# Eggerthella lenta culture metabolites at 48 h versus 6 h in arginine-supplemented CHG medium

Eggerthella lenta can use arginine as an energy source, breaking it down through citrulline to ornithine. Cultures were grown anaerobically in CHG medium (brain heart infusion with sugars, cysteine, hemin, vitamin K, minerals and vitamins) with extra L-arginine. Whole cultures taken at 6 h and 48 h were compared by hydrophilic-interaction LC-MS.

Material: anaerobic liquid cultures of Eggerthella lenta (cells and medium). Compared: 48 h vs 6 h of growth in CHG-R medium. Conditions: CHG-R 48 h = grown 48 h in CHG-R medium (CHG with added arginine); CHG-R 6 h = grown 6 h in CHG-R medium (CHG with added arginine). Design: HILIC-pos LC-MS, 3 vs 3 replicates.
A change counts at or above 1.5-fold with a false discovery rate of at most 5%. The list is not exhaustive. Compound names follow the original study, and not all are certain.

Of 273 compounds tested, 27 were higher and 57 lower in “CHG-R 48 h” than in “CHG-R 6 h”.

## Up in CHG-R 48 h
Arg-Val: 6.7x, 3/3 agree; N-Acetylglutamine: 4.8x, 3/3 agree; N-Acetylglutamic acid: 4.8x, 3/3 agree; N-Acetyltryptophan: 4.3x, 3/3 agree; Histidine: 4.1x, 3/3 agree; N1,N8-Diacetylspermidine: 3.8x, 3/3 agree; Citrulline: 3.8x, 3/3 agree; N-Acetylphenylalanine: 3.1x, 3/3 agree; Ornithine: 2.9x, 3/3 agree; N-Acetylhistidine: 2.8x, 3/3 agree; Deoxycytidine: 2.3x, 3/3 agree; Trp-Tyr: 2.2x, 3/3 agree; N-Acetylornithine: 2.1x, 3/3 agree; Cyclohexylamine: 2.1x, 3/3 agree; Betaine: 2.1x, 3/3 agree; 1-Methylguanosine: 2x, 3/3 agree; N1-Acetylspermidine: 1.9x, 3/3 agree; Inosine: 1.9x, 3/3 agree; Kynurenic acid: 1.8x, 3/3 agree; Glycine: 1.8x, 3/3 agree; N-Acetylmethionine: 1.8x, 3/3 agree; 2-Methylguanosine: 1.8x, 3/3 agree.
Phe-Phe: 1.7x, 3/3 agree; N-Acetylarginine: 1.7x, 3/3 agree; Biotin: 1.6x, 3/3 agree; Alanine: 1.5x, 3/3 agree; Histamine: 1.5x, 3/3 agree.

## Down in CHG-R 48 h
Adenosine: 87x, 3/3 agree; Arginine: 30x, 3/3 agree; Methionine sulfoxide: 11x, 3/3 agree; Gln-Gly: 8.8x, 3/3 agree; Dethiobiotin: 7.4x, 3/3 agree; Ala-Thr: 6.3x, 3/3 agree; Serine: 5.9x, 3/3 agree; Alanyl-lysine: 5.6x, 3/3 agree; Lys-Val: 5.6x, 3/3 agree; Ala-Met: 4.9x, 3/3 agree; Ala-Ala: 4.7x, 3/3 agree; Gln-Ala: 4.4x, 3/3 agree; Ser-Asn: 4.2x, 3/3 agree; Pantothenic acid: 3.8x, 3/3 agree; Ala-Phe: 3.5x, 3/3 agree; Lys-Phe: 3.3x, 3/3 agree; Val-Ser: 3.1x, 3/3 agree; Prolylglycine: 2.9x, 3/3 agree; Ile-Thr: 2.8x, 3/3 agree; Isoleucyl-Alanine: 2.7x, 3/3 agree; Val-Arg: 2.6x, 3/3 agree; Ile-Ser: 2.5x, 3/3 agree; His-Thr: 2.5x, 3/3 agree; Trp-Val: 2.4x, 3/3 agree; Val-Phe: 2.4x, 3/3 agree.
Ser-Val: 2.3x, 3/3 agree; Ile-Val: 2.3x, 3/3 agree; Isoleucyl-Phenylalanine: 2.2x, 3/3 agree; Valyl-Methionine: 2.2x, 3/3 agree; Ile-Met: 2x, 3/3 agree; Glycyl-Valine: 2x, 3/3 agree; Methionyl-Valine: 2x, 3/3 agree; Putrescine: 2x, 3/3 agree; Tyrosyl-Valine: 1.9x, 3/3 agree; Phe-Gly: 1.9x, 3/3 agree; Trp-Thr: 1.9x, 3/3 agree; Ser-Phe: 1.9x, 3/3 agree; Pro-Phe: 1.8x, 3/3 agree; Carnosine: 1.8x, 3/3 agree; Val-Ala: 1.8x, 3/3 agree; Val-Lys: 1.7x, 3/3 agree; Lys-Glu: 1.7x, 3/3 agree; Valyl-proline: 1.7x, 3/3 agree; Val-Gln: 1.7x, 3/3 agree; Thr-Ser: 1.6x, 3/3 agree; Met-Thr: 1.6x, 3/3 agree; Ile-Gln: 1.6x, 3/3 agree; Lys-Ile: 1.6x, 3/3 agree; Seryl-isoleucine: 1.6x, 3/3 agree; Phe-Ser: 1.6x, 3/3 agree.
Asp-Gln: 1.6x, 3/3 agree; Ser-Lys: 1.6x, 3/3 agree; Phe-Thr: 1.5x, 3/3 agree; Ile-Asn: 1.5x, 3/3 agree; Pro-Thr: 1.5x, 3/3 agree; Asparagine: 1.5x, 3/3 agree; Ser-Met: 1.5x, 3/3 agree.

Arginine falls about 30-fold and adenosine nearly 90-fold, while citrulline and ornithine roughly triple to quadruple. Several N-acetylated amino acids and N1,N8-diacetylspermidine accumulate. Many short dipeptides, especially alanine-containing ones, decline as they are taken up.